**11,14-Eicosadienoic acid**

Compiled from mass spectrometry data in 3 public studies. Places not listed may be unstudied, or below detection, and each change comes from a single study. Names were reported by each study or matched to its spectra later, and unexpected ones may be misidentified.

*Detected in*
blood plasma (Homo sapiens) | 1 study
blood serum (Homo sapiens) | 1 study
RAW264.7 cells (Mus musculus) | 1 study
blood plasma (Mus musculus) | 1 study